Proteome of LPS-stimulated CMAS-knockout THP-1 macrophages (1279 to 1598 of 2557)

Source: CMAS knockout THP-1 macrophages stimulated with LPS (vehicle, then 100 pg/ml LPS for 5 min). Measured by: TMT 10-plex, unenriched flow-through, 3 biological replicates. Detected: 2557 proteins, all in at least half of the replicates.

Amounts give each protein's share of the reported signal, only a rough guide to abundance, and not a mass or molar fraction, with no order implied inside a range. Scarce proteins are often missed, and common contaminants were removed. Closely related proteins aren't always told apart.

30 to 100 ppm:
- L-aminoadipate-semialdehyde dehydrogenase-phosphopantetheinyl transferase (AASDHPPT)
- ATP-binding cassette sub-family D member 3 (ABCD3)
- Lysophosphatidylserine lipase ABHD12 (ABHD12)
- Putative protein-lysine deacylase ABHD14B (ABHD14B)
- Active breakpoint cluster region-related protein (ABR)
- Complex I assembly factor ACAD9, mitochondrial (ACAD9)
- Actin-like protein 6A (ACTL6A)
- Alpha-centractin (ACTR1A)
- Adenylosuccinate lyase (ADSL)
- Allograft inflammatory factor 1 (AIF1)
- Adenylate kinase isoenzyme 1 (AK1)
- Aldehyde dehydrogenase X, mitochondrial (ALDH1B1)
- Arachidonate 5-lipoxygenase-activating protein (ALOX5AP)
- AMP deaminase 3 (AMPD3)
- Annexin A7 (ANXA7)
- AP-2 complex subunit beta (AP2B1)
- AP-3 complex subunit delta-1 (AP3D1)
- Amyloid beta A4 precursor protein-binding family B member 1-interacting protein (APBB1IP)
- Apoptosis inhibitor 5 (API5)
- MICOS complex subunit MIC27 (APOOL)
- ADP-ribosylation factor 5 (ARF5)
- ADP-ribosylation factor 6 (ARF6)
- ADP-ribosylation factor GTPase-activating protein 2 (ARFGAP2)
- Rho GTPase-activating protein 17 (ARHGAP17)
- Rho GTPase-activating protein 4 (ARHGAP4)
- ADP-ribosylation factor-like protein 1 (ARL1)
- Damage-control phosphatase ARMT1 (ARMT1)
- Histone chaperone ASF1A (ASF1A)
- Ubiquitin-like-conjugating enzyme ATG3 (ATG3)
- ATP synthase F(0) complex subunit f, mitochondrial (ATP5MF)
- V-type proton ATPase 16 kDa proteolipid subunit c (ATP6V0C)
- Lipid droplet-regulating VLDL assembly factor AUP1 (AUP1)
- Biliverdin reductase A (BLVRA)
- BRI3-binding protein (BRI3BP)
- Ribosome biogenesis protein BRX1 homolog (BRIX1)
- Multifunctional protein CAD (CAD)
- Calcium/calmodulin-dependent protein kinase type 1 (CAMK1)
- F-actin-capping protein subunit alpha-2 (CAPZA2)
- Protein CASC3 (CASC3)
- Caspase-1 (CASP1)
- Girdin (CCDC88A)
- Monocyte differentiation antigen CD14 (CD14)
- CD276 antigen (CD276)
- CD81 antigen (CD81)
- Cell division cycle 5-like protein (CDC5L)
- Cyclin-dependent kinase 6 (CDK6)
- CUGBP Elav-like family member 2 (CELF2)
- Centrosomal protein of 170 kDa (CEP170)
- Charged multivesicular body protein 4a (CHMP4A)
- Cysteine and histidine-rich domain-containing protein 1 (CHORDC1)
- CCR4-NOT transcription complex subunit 1 (CNOT1)
- 2',3'-cyclic-nucleotide 3'-phosphodiesterase (CNP)
- Coatomer subunit epsilon (COPE)
- COP9 signalosome complex subunit 4 (COPS4)
- Serine/threonine-protein phosphatase CPPED1 (CPPED1)
- Crk-like protein (CRKL)
- Casein kinase II subunit alpha' (CSNK2A2)
- Casein kinase II subunit alpha 3 (CSNK2A3/CSNK2A1)
- Casein kinase II subunit beta (CSNK2B)
- Cleavage stimulation factor subunit 2 (CSTF2)
- Beta-catenin-like protein 1 (CTNNBL1)
- Uncharacterized protein CXorf38 (CXorf38)
- Dolichyl-diphosphooligosaccharide--protein glycosyltransferase subunit DAD1 (DAD1)
- Aspartate--tRNA ligase, mitochondrial (DARS2)
- Deoxycytidine kinase (DCK)
- Deoxycytidylate deaminase (DCTD)
- Dynactin subunit 2 (DCTN2)
- L-xylulose reductase (DCXR)
- Nucleolar RNA helicase 2 (DDX21)
- ATP-dependent RNA helicase DDX42 (DDX42)
- Density-regulated protein (DENR)
- Dihydrolipoyllysine-residue acetyltransferase component of pyruvate dehydrogenase complex, mitochondrial (DLAT)
- Aspartyl aminopeptidase (DNPEP)
- Docking protein 2 (DOK2)
- Dolichol-phosphate mannosyltransferase subunit 1 (DPM1)
- Developmentally-regulated GTP-binding protein 1 (DRG1)
- Dual specificity protein phosphatase 3 (DUSP3)
- Probable rRNA-processing protein EBP2 (EBNA1BP2)
- Elongation factor 1-alpha 2 (EEF1A2)
- Interferon-induced, double-stranded RNA-activated protein kinase (EIF2AK2)
- Translation initiation factor eIF2B subunit beta (EIF2B2)
- Eukaryotic translation initiation factor 4B (EIF4B)
- Engulfment and cell motility protein 1 (ELMO1)
- ER membrane protein complex subunit 2 (EMC2)
- E1A-binding protein p400 (EP400)
- Band 4.1-like protein 3 (EPB41L3)
- Epoxide hydrolase 1 (EPHX1)
- Endoplasmic reticulum aminopeptidase 1 (ERAP1)
- ERO1-like protein alpha (ERO1A)
- Endogenous retrovirus group K member 5 Gag polyprotein (ERVK-5)
- FAS-associated factor 1 (FAF1)
- Constitutive coactivator of PPAR-gamma-like protein 1 (FAM120A)
- Protein FAM98B (FAM98B)
- IgG receptor FcRn large subunit p51 (FCGRT)
- Squalene synthase (FDFT1)
- Peptidyl-prolyl cis-trans isomerase FKBP4 (FKBP4)
- Ketosamine-3-kinase (FN3KRP)
- Lysosomal alpha-glucosidase (GAA)
- Galactokinase (GALK1)
- ATPase GET3 (GET3)
- GDP-L-fucose synthase (GFUS)
- Glyoxalase domain-containing protein 4 (GLOD4)
- Glutaminase kidney isoform, mitochondrial (GLS)
- Glia maturation factor beta (GMFB)
- GEM-interacting protein (GMIP)
- Guanine nucleotide-binding protein G(i) subunit alpha-3 (GNAI3)
- Golgi phosphoprotein 3 (GOLPH3)
- Transmembrane glycoprotein NMB (GPNMB)
- Phospholipid hydroperoxide glutathione peroxidase GPX4 (GPX4)
- Histone H1.10 (H1-10)
- Histone H3.3 (H3-3A)
- Host cell factor 1 (HCFC1)
- Histone deacetylase 2 (HDAC2)
- Beta-hexosaminidase subunit alpha (HEXA)
- Hexokinase-2 (HK2)
- HLA class I histocompatibility antigen, B alpha chain (HLA-B)
- Hydroxymethylglutaryl-CoA lyase, mitochondrial (HMGCL)
- Heterogeneous nuclear ribonucleoprotein H3 (HNRNPH3)
- Heterogeneous nuclear ribonucleoprotein L-like (HNRNPLL)
- Hydroxysteroid dehydrogenase-like protein 2 (HSDL2)
- 17S U2 SnRNP complex component HTATSF1 (HTATSF1)
- Isocitrate dehydrogenase [NAD] subunit beta, mitochondrial (IDH3B)
- Isocitrate dehydrogenase [NAD] subunit gamma, mitochondrial (IDH3G)
- Isopentenyl-diphosphate Delta-isomerase 1 (IDI1)
- Gamma-interferon-inducible lysosomal thiol reductase (IFI30)
- Interferon-induced 35 kDa protein (IFI35)
- Cation-independent mannose-6-phosphate receptor (IGF2R)
- Integrin-linked kinase-associated serine/threonine phosphatase 2C (ILKAP)
- Importin-4 (IPO4)
- Interferon regulatory factor 5 (IRF5)
- Integrin alpha-5 (ITGA5)
- Integrin alpha-M (ITGAM)
- Protein jagunal homolog 1 (JAGN1)
- Alpha-ketoglutarate dehydrogenase component 4 (KGD4)
- Kinesin-like protein KIFC1 (KIFC1)
- Kinesin light chain 1 (KLC1)
- Mitochondrial proton/calcium exchanger protein (LETM1)
- LIM and senescent cell antigen-like-containing domain protein 1 (LIMS1)
- Lysosomal acid lipase/cholesteryl ester hydrolase (LIPA)
- Leupaxin (LPXN)
- Alpha-2-macroglobulin receptor-associated protein (LRPAP1)
- Leucine-rich repeat-containing protein 47 (LRRC47)
- Protein LSM12 (LSM12)
- U6 snRNA-associated Sm-like protein LSm4 (LSM4)
- Acyl-protein thioesterase 1 (LYPLA1)
- Microtubule-associated protein 4 (MAP4)
- MAP kinase-activated protein kinase 2 (MAPKAPK2)
- Microtubule-associated protein RP/EB family member 2 (MAPRE2)
- Methionine adenosyltransferase 2 subunit beta (MAT2B)
- Methylcrotonoyl-CoA carboxylase beta chain, mitochondrial (MCCC2)
- NADP-dependent malic enzyme (ME1)
- Methionine aminopeptidase 1 (METAP1)
- MICOS complex subunit MIC13 (MICOS13)
- Macrophage migration inhibitory factor (MIF)
- Matrix metalloproteinase-14 (MMP14)
- Myeloid cell nuclear differentiation antigen (MNDA)
- Mannosyl-oligosaccharide glucosidase (MOGS)
- mRNA turnover protein 4 homolog (MRTO4)
- Cytochrome c oxidase subunit 2 (MT-CO2)
- Exosome RNA helicase MTR4 (MTREX)
- Unconventional myosin-Ig (MYO1G)
- Unconventional myosin-IXb (MYO9B)
- Alpha-N-acetylgalactosaminidase (NAGA)
- N-acetyl-D-glucosamine kinase (NAGK)
- RNA cytidine acetyltransferase (NAT10)
- Condensin-2 complex subunit D3 (NCAPD3)
- NADH dehydrogenase [ubiquinone] 1 beta subcomplex subunit 5, mitochondrial (NDUFB5)
- NADH dehydrogenase [ubiquinone] iron-sulfur protein 2, mitochondrial (NDUFS2)
- Serine/threonine-protein kinase Nek9 (NEK9)
- Nucleolar and coiled-body phosphoprotein 1 (NOLC1)
- Nuclear protein localization protein 4 homolog (NPLOC4)
- Nuclear receptor-binding protein (NRBP1)
- Protein FAN (NSMAF)
- ADP-sugar pyrophosphatase (NUDT5)
- Nuclear mitotic apparatus protein 1 (NUMA1)
- Protein numb homolog (NUMB)
- Nuclear pore complex protein Nup133 (NUP133)
- Nuclear pore complex protein Nup205 (NUP205)
- OCIA domain-containing protein 1 (OCIAD1)
- 5-oxoprolinase (OPLAH)
- Oligosaccharyltransferase complex subunit OSTC (OSTC)
- Succinyl-CoA:3-ketoacid coenzyme A transferase 1, mitochondrial (OXCT1)
- Serine/threonine-protein kinase OSR1 (OXSR1)
- Platelet-activating factor acetylhydrolase IB subunit alpha2 (PAFAH1B2)
- Bifunctional 3'-phosphoadenosine 5'-phosphosulfate synthase 1 (PAPSS1)
- Gamma-parvin (PARVG)
- Protein PAXX (PAXX)
- Protein PBDC1 (PBDC1)
- PEST proteolytic signal-containing nuclear protein (PCNP)
- Prenylcysteine oxidase 1 (PCYOX1)
- Ethanolamine-phosphate cytidylyltransferase (PCYT2)
- Programmed cell death protein 10 (PDCD10)
- Membrane-associated progesterone receptor component 1 (PGRMC1)
- PHD finger-like domain-containing protein 5A (PHF5A)
- Phospholipase A-2-activating protein (PLAA)
- Urokinase plasminogen activator surface receptor (PLAUR)
- 5'-3' exonuclease PLD3 (PLD3)
- Phosphomevalonate kinase (PMVK)
- Pinin (PNN)
- Polyribonucleotide nucleotidyltransferase 1, mitochondrial (PNPT1)
- DNA-directed RNA polymerase II subunit RPB2 (POLR2B)
- DNA-directed RNA polymerases I, II, and III subunit RPABC1 (POLR2E)
- Liprin-alpha-3 (PPFIA3)
- Peptidyl-prolyl cis-trans isomerase D (PPID)
- Peptidyl-prolyl cis-trans isomerase G (PPIG)
- Peptidyl-prolyl cis-trans isomerase-like 1 (PPIL1)
- Serine/threonine-protein phosphatase 2A 56 kDa regulatory subunit delta isoform (PPP2R5D)
- U4/U6 small nuclear ribonucleoprotein Prp4 (PRPF4)
- Pre-mRNA-processing factor 6 (PRPF6)
- Ribose-phosphate pyrophosphokinase 2 (PRPS2)
- Prosaposin (PSAP)
- Phosphoserine aminotransferase (PSAT1)
- Proteasome subunit beta type-2 (PSMB2)
- Proteasome subunit beta type-6 (PSMB6)
- Proteasome activator complex subunit 3 (PSME3)
- Prostaglandin reductase 1 (PTGR1)
- Protein-tyrosine kinase 2-beta (PTK2B)
- Tyrosine-protein phosphatase non-receptor type 1 (PTPN1)
- Pumilio homolog 1 (PUM1)
- Pumilio homolog 3 (PUM3)
- Glycogen phosphorylase, brain form (PYGB)
- KH domain-containing RNA-binding protein QKI (QKI)
- Ras-related protein Rab-21 (RAB21)
- Ras-related protein Rab-31 (RAB31)
- Ras-related protein Rab-32 (RAB32)
- Ras-related protein Rab-5B (RAB5B)
- Ras-related protein Rab-7b (RAB7B)
- Rab GTPase-activating protein 1-like (RABGAP1L)
- Ras-related protein Ral-A (RALA)
- Pre-mRNA-splicing factor RBM22 (RBM22)
- RNA-binding protein 4 (RBM4/RBM4B)
- Regulator of chromosome condensation (RCC1)
- Ribonuclease H2 subunit B (RNASEH2B)
- Rho-associated protein kinase 1 (ROCK1)
- RNA polymerase II-associated protein 3 (RPAP3)
- Small ribosomal subunit protein eS26 (RPS26/RPS26P11)
- Small ribosomal subunit protein eS4, Y isoform 1 (RPS4Y1)
- Ribosomal protein S6 kinase alpha-3 (RPS6KA3/RPS6KA6)
- Histone deacetylase complex subunit SAP18 (SAP18)
- Ribosome maturation protein SBDS (SBDS)
- SCAN domain-containing protein 3 (SCAND3)
- Sec1 family domain-containing protein 1 (SCFD1)
- Syntenin-1 (SDCBP)
- Serine dehydratase-like (SDSL)
- Signal peptidase complex catalytic subunit SEC11A (SEC11A)
- Protein SEC13 homolog (SEC13)
- Protein transport protein Sec61 subunit beta (SEC61B)
- Nucleoporin SEH1 (SEH1L)
- Splicing factor 3B subunit 6 (SF3B6)
- Tyrosine-protein phosphatase non-receptor type substrate 1 (SIRPA/SIRPB1)
- S-phase kinase-associated protein 1 (SKP1)
- Neutral amino acid transporter B(0) (SLC1A5)
- Solute carrier family 2, facilitated glucose transporter member 1 (SLC2A1)
- Small acidic protein (SMAP)
- Structural maintenance of chromosomes protein 3 (SMC3)
- WD40 repeat-containing protein SMU1 (SMU1)
- Small nuclear ribonucleoprotein F (SNRPF)
- Small nuclear ribonucleoprotein G (SNRPG/SNRPGP15)
- Sorting nexin-1 (SNX1)
- Sorting nexin-5 (SNX5)
- Sorbitol dehydrogenase (SORD)
- Transcription factor PU.1 (SPI1)
- Spectrin alpha chain, non-erythrocytic 1 (SPTAN1)
- Spectrin beta chain, non-erythrocytic 1 (SPTBN1)
- Serine/arginine repetitive matrix protein 2 (SRRM2)
- Serine/arginine-rich splicing factor 9 (SRSF9)
- Suppressor of tumorigenicity 14 protein (ST14)
- Double-stranded RNA-binding protein Staufen homolog 1 (STAU1)
- Serine/threonine-protein kinase 4 (STK4)
- Stomatin (STOM)
- Stomatin-like protein 2, mitochondrial (STOML2)
- Syntaxin-4 (STX4)
- Protein SGT1 homolog (SUGT1)
- Inactive C-alpha-formylglycine-generating enzyme 2 (SUMF2)
- Small ubiquitin-related modifier 1 (SUMO1)
- SUN domain-containing protein 2 (SUN2)
- Transcription elongation factor SPT5 (SUPT5H)
- Switch-associated protein 70 (SWAP70)
- Synaptogyrin-2 (SYNGR2)
- Synaptophysin-like protein 1 (SYPL1)
- TATA-binding protein-associated factor 2N (TAF15)
- Serine/threonine-protein kinase TAO3 (TAOK3)
- Antigen peptide transporter 2 (TAP2)
- Tapasin (TAPBP)
- Tubulin-specific chaperone D (TBCD)
- Tubulin-specific chaperone E (TBCE)
- F-box-like/WD repeat-containing protein TBL1XR1 (TBL1XR1)
- Tudor domain-containing protein 7 (TDRD7)
- Transcription factor A, mitochondrial (TFAM)
- Protein TFG (TFG)
- THO complex subunit 5 (THOC5)
- Cytotoxic granule associated RNA binding protein TIA1 (TIA1)
- Mitochondrial import inner membrane translocase subunit TIM50 (TIMM50)
- Transmembrane emp24 domain-containing protein 4 (TMED4)
- Protein kish-A (TMEM167A)
- Transmembrane protein 33 (TMEM33)
- Thymosin beta-10 (TMSB10)
- Toll-interacting protein (TOLLIP)
- Tetratricopeptide repeat protein 1 (TTC1)
- Tubulin--tyrosine ligase-like protein 12 (TTLL12)
- Tubulin beta-2B chain (TUBB2B/TUBB2A)
- Thioredoxin domain-containing protein 5 (TXNDC5)
- NEDD8-activating enzyme E1 catalytic subunit (UBA3)
- SUMO-conjugating enzyme UBC9 (UBE2I)
- Ubiquitin-conjugating enzyme E2 variant 2 (UBE2V2)
- Ubiquitin-like protein 5 (UBL5)
- Ubiquitin-like domain-containing CTD phosphatase 1 (UBLCP1)
- E3 ubiquitin-protein ligase UBR4 (UBR4)
- UBX domain-containing protein 1 (UBXN1)
- E3 UFM1-protein ligase 1 (UFL1)
- Uridine phosphorylase 1 (UPP1)
- Uroporphyrinogen decarboxylase (UROD)
- Ubiquitin carboxyl-terminal hydrolase 15 (USP15)
- Ubiquitin carboxyl-terminal hydrolase 5 (USP5)
- Vacuolar protein sorting-associated protein 26A (VPS26A)
- Vacuolar protein sorting-associated protein 4A (VPS4A)
- Vacuolar protein sorting-associated protein 4B (VPS4B)
- WAS/WASL-interacting protein family member 1 (WIPF1)
- Exportin-7 (XPO7)
- YTH domain-containing family protein 3 (YTHDF3/YTHDF1)